Title: Macaca mulatta EGK_06231, 182 kDa tankyrase-1-binding protein

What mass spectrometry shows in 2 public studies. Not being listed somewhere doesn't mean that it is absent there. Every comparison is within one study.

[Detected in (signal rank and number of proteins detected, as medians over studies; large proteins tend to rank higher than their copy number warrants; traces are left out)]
  skin of back; #820 of 5300 (1 study)
  lung; #1300 of 6200 (1 study)
  fallopian tube; #1600 of 6400 (1 study)
  stomach; #1800 of 6600 (1 study)
  adrenal gland; #1900 of 7100 (1 study)
  carotid artery; #1600 of 4500 (1 study)
  pancreas; #1800 of 5300 (1 study)
  liver; #1700 of 4900 (1 study)
  thymus; #2700 of 6800 (1 study)
  hippocampus; #2500 of 5800 (1 study)
  supramarginal gyrus; #2700 of 6200 (1 study)
  duodenum; #2700 of 5900 (1 study)
  ovary; #2500 of 4400 (1 study)
  ileocecum; #3200 of 5300 (1 study)
  frontal pole; #3800 of 6000 (1 study)

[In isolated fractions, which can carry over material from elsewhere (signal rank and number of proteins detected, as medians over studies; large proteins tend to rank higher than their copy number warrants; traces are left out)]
  prefrontal cortex, heat-stable fraction; #85 of 1200 (1 study)